**Atypical chemokine receptor 1 (Ackr1), Mus musculus**

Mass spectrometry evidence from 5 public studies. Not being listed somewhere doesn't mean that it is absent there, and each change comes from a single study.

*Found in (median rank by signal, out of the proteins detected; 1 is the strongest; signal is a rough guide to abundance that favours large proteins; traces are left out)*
- brain endothelial cells; #1800 of 3100 (1 study)
- liver sinusoidal endothelial cells; #3200 of 6500 (1 study)
- bone marrow; #4000 of 7600 (2 studies, 3100 to 5000)
- spleen; #4100 of 6600 (1 study)

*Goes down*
- hepatocyte Tsc1 knockout vs wild type, in livers of adult female mice after 24 h fasting: 1.5× (n=4)